**Small molecules identified in the NIST SRM 1950 human reference plasma by LC-MS/MS**

NIST Standard Reference Material 1950 is a pooled human blood plasma made from many adult donors and certified for common metabolites. It is widely used to compare laboratories and methods. Here it was extracted with 80% ethanol, run as a serial dilution on a polar-embedded C18 column with an Orbitrap mass spectrometer, and compounds were named by matching their fragment spectra to reference libraries.

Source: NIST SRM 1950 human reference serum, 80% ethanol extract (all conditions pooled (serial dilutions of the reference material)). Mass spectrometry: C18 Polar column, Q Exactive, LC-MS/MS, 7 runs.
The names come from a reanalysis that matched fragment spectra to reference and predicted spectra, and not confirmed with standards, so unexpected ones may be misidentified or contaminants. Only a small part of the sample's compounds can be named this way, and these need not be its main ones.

{"Compound": "Benzoylecgonine", "Runs seen in": "5/7"}
{"Compound": "Kynurenine", "Runs seen in": "5/7"}
{"Compound": "Methionine", "Runs seen in": "5/7"}
{"Compound": "Phenylacetylglutamine", "Runs seen in": "5/7"}
{"Compound": "Piperine", "Runs seen in": "5/7"}
{"Compound": "Trazodone", "Runs seen in": "5/7"}
{"Compound": "Glutamine", "Runs seen in": "4/7"}
{"Compound": "Quetiapine", "Runs seen in": "4/7"}
{"Compound": "Uric acid", "Runs seen in": "4/7"}
{"Compound": "Arginine", "Runs seen in": "3/7"}
{"Compound": "CAR 2:0", "Runs seen in": "3/7"}
{"Compound": "Glycocholic acid", "Runs seen in": "3/7"}
{"Compound": "Hypaphorine", "Runs seen in": "3/7"}
{"Compound": "Phenylalanyl-tryptophan", "Runs seen in": "3/7"}
{"Compound": "Quetiapine sulfoxide", "Runs seen in": "3/7"}
{"Compound": "Acetaminophen sulfate", "Runs seen in": "2/7"}
{"Compound": "Glu-Tyr", "Runs seen in": "2/7"}
{"Compound": "Glycoursodeoxycholic acid", "Runs seen in": "2/7"}
{"Compound": "Histidine", "Runs seen in": "2/7"}
{"Compound": "Ibuprofen carboxylic acid", "Runs seen in": "2/7"}
{"Compound": "Indolelactic acid", "Runs seen in": "2/7"}
{"Compound": "Pantothenic acid", "Runs seen in": "2/7"}

The deposited data call this material serum, but SRM 1950 is plasma. Besides amino acids, uric acid, kynurenine and bile acid conjugates, the list holds gut-microbial and dietary products such as phenylacetylglutamine, indolelactic acid, piperine and hypaphorine. It also holds medicines and their metabolites (trazodone, quetiapine and quetiapine sulfoxide, acetaminophen sulfate, an ibuprofen metabolite) and the cocaine metabolite benzoylecgonine, which is plausible in a pool drawn from many donors. All runs are dilutions of the same pooled material, so they are technical repeats and not separate individuals.